exbD Biopolymer transport protein ExbD in Escherichia coli [P0ABV2]

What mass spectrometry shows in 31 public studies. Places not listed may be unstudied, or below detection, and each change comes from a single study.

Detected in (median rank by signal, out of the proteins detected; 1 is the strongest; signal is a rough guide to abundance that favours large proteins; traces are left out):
cultured cells (Escherichia coli with Escherichia virus T7) — no. 1000 of 2700 (1 study)
cultured cells — no. 930 of 2100 (23 studies, middle half 760 to 1200)
biofilm — no. 1200 of 2400 (1 study)
cultured cells (Escherichia coli with Escherichia phage hildybeyeler) — no. 1200 of 2400 (1 study)

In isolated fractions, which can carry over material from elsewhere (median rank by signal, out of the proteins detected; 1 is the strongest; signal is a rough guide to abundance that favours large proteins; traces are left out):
cultured cells, insoluble fraction — no. 570 of 2100 (1 study)

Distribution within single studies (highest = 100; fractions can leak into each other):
fractions of cultured cells: Tris/SDS-soluble fraction 100, Tris/Triton X-100-soluble fraction 64

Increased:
fur deletion vs wild type, anaerobic growth — uropathogenic Escherichia coli CFT073 cells grown in MOPS glucose minimal medium — 40x (n=3)
fur ryhB double deletion vs wild type, anaerobic growth — uropathogenic Escherichia coli CFT073 cells grown in MOPS glucose minimal medium — 24x (n=3)
fur ryhB double deletion vs wild type, aerobic growth — uropathogenic Escherichia coli CFT073 cells grown in MOPS glucose minimal medium — 3.5x (n=3)
aerobic vs anaerobic growth, wild type — uropathogenic Escherichia coli CFT073 cells grown in MOPS glucose minimal medium — 8.7x (n=3); this study has 5 more such comparisons
tolC ybjP double deletion vs wild type, stationary phase — Escherichia coli BW25113 cells grown in Mueller Hinton broth, stationary phase — 2.1x (n=3)
EPEC-0 infection (2 h) vs uninfected — human SNU-C5 colorectal cancer cells — 10x (n=2)
EPEC-1 infection (2 h) vs uninfected — human SNU-C5 colorectal cancer cells — 54x (n=2)
EPEC-2 infection (2 h) vs uninfected — human SNU-C5 colorectal cancer cells — 47x (n=2)
EPEC-1 TirAA infection (2 h) vs uninfected — human SNU-C5 colorectal cancer cells — 67x (n=2)

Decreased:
CP4-57 prophage deletion vs wild type, both with pMW118 vector — Escherichia coli BW25113 cultures carrying the pMW118 vector — 1.5x (n=3)
ssrA deletion vs wild type, both with pMW118 vector — Escherichia coli BW25113 cultures carrying the pMW118 vector — 1.6x (n=3)
ssrA deletion vs wild type, mid-log in LB — Escherichia coli MG1655 cultures — 3x (n=3)
editing-deficient IleRS vs wild-type IleRS, both with clpB deletion and valine added — Escherichia coli K-12 cells — 1.6x (n=4)
norvaline added vs no addition, editing-deficient IleRS with clpB deletion — Escherichia coli K-12 cells — 1.5x (n=4)
norvaline added vs no addition, editing-deficient IleRS — Escherichia coli K-12 cells — 1.8x (n=4)
carbon starvation (4 h in M9 salts without carbon) vs exponential growth in LB — Escherichia coli K-12 cultures grown in LB — 2.3x (n=2)
corramycin (0.125x MIC) vs DMSO — Escherichia coli ATCC 25922 cells grown in LB to early stationary phase — 1.8x (n=4)

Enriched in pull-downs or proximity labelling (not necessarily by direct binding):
DXPS-ABP 1 adduct pull-down vs biotin control — pull-downs from Escherichia coli MG1655 lysate with immobilized DXPS-ABP 1 adducts — 16x (n=3, technical repeats)

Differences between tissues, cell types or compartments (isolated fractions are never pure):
Tris/Triton X-100-soluble fraction vs Tris-soluble fraction — Escherichia coli K-12 MG1655 cells grown in LB to early stationary phase — quantified only in Triton-soluble (n=3)
Tris/SDS-soluble fraction vs Tris-soluble fraction — Escherichia coli K-12 MG1655 cells grown in LB to early stationary phase — quantified only in SDS-soluble (n=3)